## Gm5124, EG331392 protein in Mus musculus

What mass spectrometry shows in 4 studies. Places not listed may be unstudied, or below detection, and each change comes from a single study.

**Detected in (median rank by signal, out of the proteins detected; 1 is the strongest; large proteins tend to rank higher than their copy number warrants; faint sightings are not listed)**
• thalamus: rank 3400 of 8800 (1 study)
• striatum: rank 3300 of 7800 (1 study)
• hippocampus: rank 4200 of 6700 (1 study)

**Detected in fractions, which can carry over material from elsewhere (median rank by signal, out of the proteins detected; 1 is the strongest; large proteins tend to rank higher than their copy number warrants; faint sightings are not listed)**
• forebrain excitatory neurons, nucleus: rank 260 of 2100 (1 study)